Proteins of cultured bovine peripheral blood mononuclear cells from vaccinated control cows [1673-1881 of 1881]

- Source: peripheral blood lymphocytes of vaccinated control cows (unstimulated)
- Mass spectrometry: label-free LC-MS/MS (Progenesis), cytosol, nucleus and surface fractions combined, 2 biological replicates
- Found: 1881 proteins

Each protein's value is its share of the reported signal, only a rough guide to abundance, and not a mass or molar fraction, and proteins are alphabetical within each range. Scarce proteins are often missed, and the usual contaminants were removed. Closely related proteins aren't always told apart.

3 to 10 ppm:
- A1L586_BOVIN
- A4IFQ7_BOVIN
- A5D7H7_BOVIN
- A5PJH6_BOVIN
- A5PK88_BOVIN
- A6QL80_BOVIN
- A6QLD1_BOVIN
- A6QP60_BOVIN
- A7E350_BOVIN
- A7YWF1_BOVIN
- A8E649_BOVIN
- HGNC Symbol (ABCB11)
- EntrezGene (ACOX1)
- Actin, cytoplasmic 1 (ACTB)
- UniProtKB/Swiss-Prot (AFG32_BOVIN)
- UniProtKB/Swiss-Prot (AP2S1_BOVIN)
- Arginase-1 (ARG1)
- UniProtKB/Swiss-Prot (ASSY_BOVIN)
- HGNC Symbol (ATP2B3)
- B0JYP8_BOVIN
- HGNC Symbol (BAZ1A)
- HGNC Symbol (BMS1)
- EntrezGene (C8H9orf64)
- UniProtKB/Swiss-Prot (CD027_BOVIN)
- HGNC Symbol (CDK12)
- HGNC Symbol (CHD5)
- Creatine kinase M-type (CKM)
- UniProtKB/Swiss-Prot (CP20A_BOVIN)
- HGNC Symbol (CPOX)
- UniProtKB/Swiss-Prot (CPSF2_BOVIN)
- HGNC Symbol (CUL4A)
- Probable ATP-dependent RNA helicase DDX52 (DDX52)
- HGNC Symbol (DDX58)
- HGNC Symbol (DGKZ)
- E1B7J1_BOVIN
- E1B941_BOVIN
- E1BEL9_BOVIN
- E1BIN5_BOVIN
- E1BIX2_BOVIN
- E1BN75_BOVIN
- HGNC Symbol (EIF2B5)
- EntrezGene (EIF4G2)
- HGNC Symbol (ELAC2)
- ENSBTAP00000017090
- ENSBTAP00000035354
- ENSBTAP00000040011
- ENSBTAP00000042908
- ENSBTAP00000052294
- ENSBTAP00000055064
- EGF domain-specific O-linked N-acetylglucosamine transferase (EOGT)
- F1MV22_BOVIN
- F1MZQ5_BOVIN
- HGNC Symbol (GNE)
- EntrezGene (GSS)
- Haloacid dehalogenase-like hydrolase domain-containing protein 2 (HDHD2)
- UniProtKB/Swiss-Prot (HSP7E_BOVIN)
- EntrezGene (HSP90AB1)
- HGNC Symbol (IFI44L)
- HGNC Symbol (IL7R)
- UniProtKB/Swiss-Prot (KCC2B_BOVIN)
- Importin subunit alpha-7 (KPNA6)
- HGNC Symbol (MAP4K2)
- UniProtKB/Swiss-Prot (MX1_BOVIN)
- HGNC Symbol (MYO5A)
- Arylamine N-acetyltransferase 1 (NAT1)
- UniProtKB/Swiss-Prot (NDUA4_BOVIN)
- UniProtKB/Swiss-Prot (NDUAA_BOVIN)
- UniProtKB/Swiss-Prot (NDUV2_BOVIN)
- EntrezGene (NUP160)
- EntrezGene (PGRMC1)
- Protein phosphatase 1B (PPM1B)
- Protein phosphatase methylesterase 1 (PPME1)
- HGNC Symbol (PRKD2)
- Small ribosomal subunit protein mS39 (PTCD3)
- Q08DE9_BOVIN
- Q0IIF3_BOVIN
- Q0VCZ8_BOVIN
- Q29RS9_BOVIN
- Q2KHW2_BOVIN
- Q2KHX7_BOVIN
- Q2KI86_BOVIN
- Q2KJ17_BOVIN
- Q58D75_BOVIN
- Q9TTF5_BOVIN
- Q9TVB3_BOVIN
- Ras-related protein Rap-2c (RAP2C)
- HGNC Symbol (RBM28)
- RNA-binding protein 4 (RBM4)
- UniProtKB/Swiss-Prot (RLP24_BOVIN)
- HGNC Symbol (RPRD2)
- Sorting and assembly machinery component 50 homolog (SAMM50)
- HGNC Symbol (SCAF4)
- EntrezGene (SMARCD1)
- HGNC Symbol (SNRPB)
- EntrezGene (SNX1)
- UniProtKB/Swiss-Prot (SODC_BOVIN)
- UniProtKB/Swiss-Prot (SPS1_BOVIN)
- HGNC Symbol (SYNE1)
- UniProtKB/Swiss-Prot (SYSM_BOVIN)
- UniProtKB/Swiss-Prot (TBCD_BOVIN)
- HGNC Symbol (TCOF1)
- EntrezGene (TGM2)
- HGNC Symbol (TIAL1)
- HGNC Symbol (TROVE2)
- UniProtKB/Swiss-Prot (UBA5_BOVIN)
- E3 ubiquitin-protein ligase UHRF1 (UHRF1)
- EntrezGene (UQCRFS1)
- HGNC Symbol (UTP20)
- HGNC Symbol (UTP3)
- Vesicle-associated membrane protein-associated protein B (VAPB)
- HGNC Symbol (VAV1)
- HGNC Symbol (VCPIP1)
- HGNC Symbol (WDR3)
- HGNC Symbol (WDR37)
- YTH domain-containing family protein 2 (YTHDF2)
- HGNC Symbol (ZFR)

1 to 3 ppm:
- A4FV74_BOVIN
- A4IFC8_BOVIN
- A4IFF4_BOVIN
- A5PJJ1_BOVIN
- A5PK58_BOVIN
- A6H7D7_BOVIN
- A7E374_BOVIN
- EntrezGene (ATXN10)
- Barrier-to-autointegration factor (BANF1)
- EntrezGene (CEBPZ)
- HGNC Symbol (CUL4B)
- HGNC Symbol (CYFIP1)
- HGNC Symbol (DAZAP1)
- E1BGS2_BOVIN
- UniProtKB/Swiss-Prot (EED_BOVIN)
- ENSBTAP00000033440
- ENSBTAP00000035351
- ENSBTAP00000052801
- ENSBTAP00000054753
- ENSBTAP00000056185
- HGNC Symbol (EP400)
- F1MHD4_BOVIN
- F1N1Z2_BOVIN
- EntrezGene (FBXO7)
- UniProtKB/Swiss-Prot (GNPI2_BOVIN)
- EntrezGene (HDAC2)
- HGNC Symbol (HERC6)
- HGNC Symbol (IFI44)
- UniProtKB/Swiss-Prot (JMJD6_BOVIN)
- UniProtKB/Swiss-Prot (MTDC_BOVIN)
- HGNC Symbol (NAA25)
- N-alpha-acetyltransferase 50 (NAA50)
- EntrezGene (NOC3L)
- EntrezGene (NUP205)
- RNA polymerase II-associated factor 1 homolog (PAF1)
- UniProtKB/Swiss-Prot (PBIP1_BOVIN)
- EntrezGene (PIK3C3)
- HGNC Symbol (PIK3CD)
- HGNC Symbol (POLD1)
- EntrezGene (PRKAG1)
- Pyrroline-5-carboxylate reductase 1, mitochondrial (PYCR1)
- Q2NKU1_BOVIN
- Q32PI3_BOVIN
- Q3ZC44_BOVIN
- Q56JY8_BOVIN
- HGNC Symbol (RBM10)
- UniProtKB/Swiss-Prot (RL23A_BOVIN)
- UniProtKB/Swiss-Prot (RL37A_BOVIN)
- HGNC Symbol (SAMD9)
- HGNC Symbol (STX11)
- EntrezGene (TBL1X)
- HGNC Symbol (UBR4)
- EntrezGene (URB2)
- EntrezGene (UTP23)

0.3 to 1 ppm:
- A4IFC3_BOVIN
- A6QPF1_BOVIN
- HGNC Symbol (ACSL4)
- Actin-related protein 10 (ACTR10)
- EntrezGene (CBS)
- HGNC Symbol (CHD8)
- Coatomer subunit gamma-2 (COPG2)
- UniProtKB/Swiss-Prot (CSTF2_BOVIN)
- EntrezGene (DHX30)
- HGNC Symbol (EIF2C1)
- ENSBTAP00000030425
- F1MZT4_BOVIN
- HGNC Symbol (FAM91A1)
- UniProtKB/Swiss-Prot (GRWD1_BOVIN)
- HGNC Symbol (INTS6)
- UniProtKB/Swiss-Prot (K2C75_BOVIN)
- EntrezGene (LUC7L)
- HGNC Symbol (MDN1)
- HGNC Symbol (PADI4)
- Mitochondrial-processing peptidase subunit alpha (PMPCA)
- Q0P5L6_BOVIN
- Q17QH2_BOVIN
- Q1LZ92_BOVIN
- Radixin (RDX)
- EntrezGene (SAFB)
- HGNC Symbol (SBF1)
- U1 small nuclear ribonucleoprotein A (SNRPA)
- HGNC Symbol (STAG1)
- HGNC Symbol (URB1)

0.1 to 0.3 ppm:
- A6H702_BOVIN
- A6QLT5_BOVIN
- A6QQ28_BOVIN
- HGNC Symbol (AATF)
- EntrezGene (CREBBP)
- HGNC Symbol (CSTF2T)
- Q148F9_BOVIN
- Q3SYV6_BOVIN

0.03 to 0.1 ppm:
- A6H7B6_BOVIN
- HGNC Symbol (BMX)